**Eukaryotic translation initiation factor 2-alpha kinase PK4 (PK4), Plasmodium falciparum**

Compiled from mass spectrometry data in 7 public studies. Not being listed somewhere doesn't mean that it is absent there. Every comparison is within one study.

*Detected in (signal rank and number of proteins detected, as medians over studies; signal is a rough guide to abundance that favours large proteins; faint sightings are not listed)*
* asexual blood stage (Plasmodium falciparum with Homo sapiens)	rank 1300 of 5900 (1 study)
* gametocytes	rank 1300 of 3300 (2 studies, 1100 to 1500)
* cultured cells	rank 1600 of 3800 (2 studies, 1200 to 2100)

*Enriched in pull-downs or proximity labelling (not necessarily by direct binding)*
* streptavidin pull-downs from Plasmodium falciparum 3D7 blood-stage parasites expressing 2xFKBP-PfVAP and FRB-miniTurbo; rapalog-induced miniTurbo recruitment to PfVAP vs no rapalog: 3.1-fold (n=3)
* streptavidin pull-downs from Plasmodium falciparum PfPhIL1-BirA-GFP blood-stage parasites vs streptavidin pull-downs from Plasmodium falciparum 3D7 blood-stage parasites; PhIL1-BirA-GFP with biotin vs wild-type 3D7 with biotin: 5.2-fold (n=2)
* streptavidin pull-downs from schizont-stage Plasmodium falciparum NF54 parasites cultured in human erythrocytes; PfSAMS-GFP-BirA pull-down vs wild-type NF54 control pull-down: quantified only in PfSAMS BioID (n=3)